# EPN2 (Epsin-2), Homo sapiens (entries 1 to 202 of 404)

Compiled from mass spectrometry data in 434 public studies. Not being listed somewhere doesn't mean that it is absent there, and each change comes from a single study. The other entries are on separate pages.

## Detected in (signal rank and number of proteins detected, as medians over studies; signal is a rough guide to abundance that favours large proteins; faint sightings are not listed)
* DKFZ-BT40 cells  rank 900 of 5600 (1 study)
* DKFZ-BT66 cells  rank 1200 of 5700 (1 study)
* hCMEC/D3 cells  rank 1200 of 5500 (2 studies, 810 to 1600)
* soleus muscle  rank 1400 of 5800 (1 study)
* lentoid bodies  rank 1900 of 8700 (1 study)
* colorectal cancer organoids  rank 1700 of 6400 (1 study)
* medulla oblongata  rank 1100 of 2900 (1 study)
* MFM223 and MDA-MB-231 cells  rank 1800 of 6900 (1 study)
* coronary artery endothelial cells  rank 1500 of 4700 (3 studies, 1400 to 3200)
* dental pulp stem cells  rank 1500 of 4400 (1 study)
* GSC456 glioblastoma stem cells  rank 1900 of 7000 (1 study)
* CA1 region of hippocampus  rank 1700 of 5300 (1 study)
* HFFF-TERT fibroblasts (Homo sapiens with human cytomegalovirus)  rank 1800 of 5800 (1 study)
* LNCaP AI cells  rank 2000 of 6700 (1 study)
* hippocampus  rank 1600 of 4200 (3 studies, 1500 to 1900)
* MRC-5 cells (Homo sapiens with Simian adenovirus Y25 with Severe acute respiratory syndrome coronavirus 2)  rank 1900 of 5900 (1 study)
* esophagus  rank 1800 of 4700 (2 studies, 620 to 2900)
* entorhinal cortex  rank 1800 of 4800 (1 study)
* U-87 MG cells  rank 2300 of 7400 (3 studies, 300 to 4000)
* iPSC-derived endothelial cells  rank 2200 of 6700 (1 study)
* hippocampal graft (Homo sapiens with Mus musculus)  rank 2300 of 7600 (1 study)
* brain microvascular endothelial cells  rank 2200 of 6500 (2 studies, 780 to 3600)
* valve interstitial cells  rank 2400 of 7600 (1 study)
* cancer-associated fibroblasts  rank 2300 of 6700 (2 studies, 2100 to 2400)
* brain  rank 1900 of 4900 (4 studies, 1100 to 2700)
* frontal cortex  rank 1800 of 4100 (3 studies, 1700 to 2400)
* SU.86.86 cells  rank 2500 of 7900 (1 study)
* perirhinal cortex  rank 2000 of 4900 (1 study)
* iPSC-derived retinal pigment epithelium  rank 2400 of 7600 (1 study)
* cardiac endothelial cells  rank 2600 of 8400 (1 study)
* KYSE-270 cells  rank 2600 of 8300 (1 study)
* white matter  rank 1600 of 3100 (4 studies, 640 to 3500)
* colon cancer cells  rank 2300 of 6100 (1 study)
* HMC3 cells  rank 2700 of 8100 (2 studies, 2500 to 2900)
* HBLAK cells  rank 1500 of 2400 (1 study)
* T47D cells  rank 2100 of 4800 (3 studies, 1600 to 4100)
* MRC-5 cells  rank 2100 of 4700 (2 studies, 1900 to 2300)
* cerebral cortex  rank 2300 of 5600 (3 studies, 1900 to 3000)
* articular chondrocytes  rank 2600 of 7200 (1 study)
* temporal lobe  rank 1900 of 3800 (1 study)
* aortic endothelial cells  rank 2900 of 8600 (1 study)
* MEL202 R625G-DEG cells  rank 2800 of 7900 (1 study)
* HCT-15 cells  rank 2500 of 5900 (2 studies, 1700 to 3200)
* blood outgrowth endothelial cells  rank 2900 of 8300 (1 study)
* kidney endothelial cells  rank 3000 of 8500 (1 study)
* H441 cells  rank 2800 of 7700 (2 studies, 2600 to 3100)
* temporal cortex  rank 2200 of 4800 (2 studies, 2100 to 2400)
* premotor cortex  rank 2000 of 3700 (1 study)
* lung endothelial cells  rank 3000 of 8500 (1 study)
* dorsolateral prefrontal cortex  rank 1800 of 2800 (1 study)
* infrarenal aorta  rank 1600 of 2300 (1 study)
* endothelial colony forming cells  rank 3000 of 8300 (1 study)
* dentate gyrus  rank 2300 of 4900 (1 study)
* right atrium  rank 2400 of 5200 (2 studies, 2100 to 2800)
* LM2 cells  rank 2900 of 7400 (1 study)
* HUVEC  rank 2900 of 7500 (4 studies, 2000 to 3600)
* fibroblasts (Homo sapiens with human cytomegalovirus)  rank 2700 of 6600 (1 study)
* cortical organoids  rank 2400 of 4900 (3 studies, 2200 to 2900)
* liver endothelial cells  rank 3100 of 8400 (1 study)
* pheochromocytoma cells  rank 2000 of 3600 (1 study)
* Hs 578T cells  rank 2600 of 5600 (2 studies, 1900 to 3200)
* skin organoid epidermis  rank 2900 of 7100 (1 study)
* induced neurons  rank 3000 of 7600 (3 studies, 2100 to 4200)
* tumor pericytes  rank 2600 of 5600 (1 study)
* ABC-1 cells  rank 2000 of 3300 (1 study)
* iPSC-derived midbrain progenitor cells  rank 2900 of 6700 (1 study)
* OVCAR-3 cells  rank 3300 of 8700 (2 studies, 2300 to 4200)
* LGG275 astrocytoma cells  rank 2600 of 5300 (1 study)
* UM-UC-3 cells  rank 2000 of 3100 (1 study)
* prefrontal cortex  rank 3300 of 8500 (1 study)
* bone marrow mesenchymal stem cells  rank 3000 of 7100 (1 study)
* Caco-2 cells  rank 3000 of 6800 (3 studies, 1900 to 4300)
* glioblastoma cells  rank 3000 of 6800 (4 studies, 2000 to 4100)
* urothelial cells (Homo sapiens with BK polyomavirus)  rank 3100 of 7500 (1 study)
* H1299 cells  rank 3100 of 7500 (2 studies, 2600 to 3700)
* brain endothelial cells  rank 3300 of 8500 (1 study)
* HPAF-II cells  rank 2600 of 4900 (1 study)
* DLD-1 cells  rank 3400 of 8900 (3 studies, 2900 to 4000)
* HMEC-1 cells  rank 2100 of 3300 (1 study)
* BT-20 cells  rank 3300 of 8100 (1 study)
* left ventricle  rank 2800 of 5600 (4 studies, 300 to 2900)
* prostate cancer organoids  rank 3100 of 7100 (1 study)
* ovarian clear cell carcinoma cells  rank 2900 of 6100 (1 study)
* HFF-1 cells  rank 3100 of 7200 (2 studies, 2700 to 3600)
* HLE-B3 cells  rank 2500 of 4600 (1 study)
* proximal tubular epithelial cells  rank 3000 of 6400 (1 study)
* motor cortex  rank 2100 of 3000 (1 study)
* synovial fibroblasts  rank 2400 of 4100 (2 studies, 1300 to 3500)
* skin fibroblasts  rank 3000 of 6400 (2 studies, 2300 to 3600)
* myocardium  rank 2900 of 6000 (1 study)
* differentiated neural progenitor cells  rank 2900 of 5900 (1 study)
* pericytes (Homo sapiens with Severe acute respiratory syndrome coronavirus 2)  rank 3000 of 6500 (1 study)
* urothelial cells  rank 3200 of 7500 (1 study)
* mammary xenograft tumor (Homo sapiens with Mus musculus)  rank 3400 of 8100 (1 study)
* astrocytes (Homo sapiens with Human immunodeficiency virus 1 with Severe acute respiratory syndrome coronavirus 2)  rank 2800 of 5600 (1 study)
* substantia nigra  rank 2700 of 5000 (2 studies, 2500 to 2900)
* iPSC-derived midbrain dopaminergic neurons  rank 3100 of 6800 (2 studies, 2300 to 4000)
* osteoblasts  rank 3200 of 7100 (1 study)
* LNCaP cells  rank 3400 of 7700 (2 studies, 2900 to 3800)
* iPSC-derived cardiomyocytes  rank 3000 of 6300 (4 studies, 2200 to 4000)
* VCaP cells  rank 3200 of 7100 (1 study)
* HFFF-TERT fibroblasts  rank 3200 of 6900 (2 studies, 2400 to 4100)
* N/TERT-1 keratinocytes  rank 3200 of 6900 (1 study)
* HFFF-TERT fibroblasts (Homo sapiens with Vaccinia virus)  rank 3300 of 6900 (2 studies, 2400 to 4100)
* pancreatic cancer cell lines  rank 2300 of 3500 (1 study)
* A549-hACE2 cells (Homo sapiens with Severe acute respiratory syndrome coronavirus 2)  rank 3200 of 6700 (1 study)
* iPSC-derived dopaminergic neurons  rank 3700 of 8800 (1 study)
* left atrium  rank 2900 of 5300 (1 study)
* astrocytes (Homo sapiens with Severe acute respiratory syndrome coronavirus 2)  rank 3000 of 5600 (1 study)
* skin  rank 2300 of 3400 (3 studies, 2100 to 3500)
* A549 cells  rank 3400 of 7400 (16 studies, middle half 3200 to 4000)
* parietal cortex  rank 2400 of 3700 (1 study)
* cerebral organoids  rank 3400 of 7200 (4 studies, 2900 to 4400)
* AC16 cells  rank 3300 of 6500 (2 studies, 2900 to 3600)
* GP2d cells  rank 3300 of 6700 (1 study)
* epidermis of skin equivalent  rank 2500 of 3700 (1 study)
* kidney tubular epithelial cells  rank 3900 of 9200 (1 study)
* pericytes (Homo sapiens with Human immunodeficiency virus 1 with Severe acute respiratory syndrome coronavirus 2)  rank 3300 of 6500 (1 study)
* iPSC-derived neurons  rank 3700 of 8100 (3 studies, 3500 to 5400)
* A549-hACE2 cells  rank 3400 of 6700 (1 study)
* MCF10A cells  rank 3500 of 7300 (4 studies, 3100 to 4500)
* trophoblast stem cells  rank 2700 of 4400 (1 study)
* lung  rank 3100 of 5800 (5 studies, 1600 to 5800)
* HD-MB03 cells  rank 2700 of 4300 (2 studies, 2400 to 3100)
* bladder cancer cell lines  rank 2900 of 4900 (1 study)
* astrocytes  rank 3100 of 5600 (1 study)
* KM12 cells  rank 3400 of 6700 (1 study)
* liver  rank 3300 of 6300 (2 studies, 1600 to 5000)
* cancer cell lines  rank 3400 of 6600 (1 study)
* mammary epithelial and breast cancer cell lines  rank 2800 of 4300 (1 study)
* NCI-H2030 cells  rank 3800 of 7900 (1 study)
* LP-1 cells  rank 3800 of 8100 (1 study)
* U2OS cells  rank 3700 of 7500 (6 studies, 2500 to 4500)
* dermal microvascular endothelial cells  rank 3500 of 6700 (2 studies, 3200 to 3800)
* TIG-3 cells  rank 3500 of 6700 (1 study)
* A431 cells  rank 3900 of 8000 (2 studies, 2700 to 5000)
* A549 cells (Homo sapiens with Influenza A virus)  rank 4100 of 8800 (2 studies, 3400 to 4700)
* neural stem cells  rank 4000 of 8400 (2 studies, 3800 to 4100)
* BT-474 cells  rank 3400 of 6100 (3 studies, 1400 to 3700)
* A-498 cells  rank 3700 of 7400 (1 study)
* coronary artery smooth muscle cells  rank 2800 of 4000 (1 study)
* iPSC-derived neural cells  rank 4000 of 8300 (1 study)
* TT cells  rank 3900 of 8100 (1 study)
* A549-ACE2 cells (Homo sapiens with Severe acute respiratory syndrome coronavirus 2)  rank 3500 of 6300 (1 study)
* PANC-1 cells  rank 3900 of 7800 (3 studies, 3200 to 4100)
* bronchial epithelial cells (Homo sapiens with Severe acute respiratory syndrome coronavirus 2)  rank 3200 of 5400 (1 study)
* 1BR3-hTERT cells  rank 3800 of 7400 (1 study)
* MIA PaCa-2 cells  rank 3700 of 7000 (3 studies, 3100 to 4900)
* renal proximal tubular epithelial cells  rank 3800 of 7500 (1 study)
* HaCaT cells (Homo sapiens with Human alphaherpesvirus 1)  rank 3400 of 5800 (1 study)
* HUVEC-CS cells  rank 3400 of 5900 (1 study)
* NB1 cells  rank 4100 of 8300 (2 studies, 4000 to 4100)
* dermal fibroblasts  rank 3400 of 5800 (6 studies, 1700 to 3800)
* DU145 cells  rank 3500 of 6200 (2 studies, 3300 to 3700)
* patient-derived tumoroids  rank 3600 of 6600 (1 study)
* SH-SY5Y cells  rank 3900 of 7500 (11 studies, middle half 3500 to 4100)
* ARPE-19 cells  rank 4100 of 8300 (1 study)
* pancreatic cancer cells  rank 3800 of 7000 (2 studies, 3600 to 3900)
* 293T cells  rank 3900 of 7600 (1 study)
* breast tumor  rank 3100 of 4800 (2 studies, 1600 to 4600)
* HFFF2 cells (Homo sapiens with Human betaherpesvirus 5)  rank 3700 of 6800 (1 study)
* foreskin fibroblasts  rank 3800 of 7200 (1 study)
* 293T cells (Homo sapiens with Severe acute respiratory syndrome coronavirus 2)  rank 3900 of 7600 (1 study)
* BT-549 cells  rank 3800 of 7000 (3 studies, 2000 to 4500)
* bronchial epithelial cells (Homo sapiens with Severe acute respiratory syndrome-related coronavirus)  rank 3300 of 5400 (1 study)
* MDA-MB-231 cells  rank 3400 of 5700 (13 studies, middle half 2700 to 3500)
* NCI-H1975 cells  rank 4000 of 7900 (1 study)
* renal proximal tubular epithelial cells (Homo sapiens with BK polyomavirus)  rank 3900 of 7500 (1 study)
* cholangiocytes  rank 3900 of 7500 (1 study)
* A549-ACE2 cells  rank 3600 of 6300 (1 study)
* umbilical vein endothelial cells  rank 3700 of 6500 (1 study)
* trophectoderm-like cells  rank 4300 of 8600 (1 study)
* HFFF-TERT fibroblasts (Homo sapiens with Human betaherpesvirus 5)  rank 4100 of 7800 (1 study)
* carotid atherosclerotic plaque  rank 3100 of 4400 (1 study)
* HCT116 cells  rank 3700 of 6500 (16 studies, middle half 3200 to 4000)
* Caco-2 cells (Homo sapiens with Severe acute respiratory syndrome coronavirus 2)  rank 3600 of 5900 (2 studies, 2700 to 4400)
* NIH:OVCAR-3 cells  rank 3200 of 4900 (1 study)
* COR-L24 cells  rank 4300 of 8500 (1 study)
* kidney tubulointerstitium  rank 3800 of 6800 (1 study)
* HCCLM3 cells  rank 3500 of 5800 (1 study)
* bile duct  rank 3200 of 4600 (1 study)
* Flp-In T-REx 293 cells  rank 4200 of 8300 (1 study)
* colon  rank 3200 of 4800 (1 study)
* double-positive cells  rank 3500 of 5800 (1 study)
* bronchial epithelial cells  rank 3500 of 5500 (1 study)
* MCF-7 cells  rank 4000 of 7200 (11 studies, middle half 3300 to 4300)
* HFFF2 cells  rank 3800 of 6700 (1 study)
* OVCAR-8 cells  rank 3800 of 6300 (2 studies, 3400 to 4100)
* osteosarcoma cells  rank 4000 of 7100 (1 study)
* neurons  rank 3600 of 5800 (1 study)
* Huh7 cells (Homo sapiens with Severe acute respiratory syndrome coronavirus 2)  rank 4100 of 7600 (1 study)
* PSN1 cells  rank 4500 of 8900 (1 study)
* placenta barrier model  rank 4000 of 7000 (1 study)
* SK-MEL-2 cells  rank 4300 of 8000 (1 study)
* prostate cancer cells  rank 4700 of 9600 (1 study)
* NCI-H292 cells  rank 3700 of 6000 (1 study)
* fibroblasts  rank 4100 of 7300 (3 studies, 2700 to 4700)
* pericytes  rank 3900 of 6500 (1 study)
* A375 cells  rank 4400 of 8100 (3 studies, 2600 to 4800)
* lung tumor  rank 3700 of 5800 (2 studies, 2700 to 4700)
* NCI-H1568 cells  rank 4100 of 7200 (1 study)
* Calu-3 cells  rank 4200 of 7400 (1 study)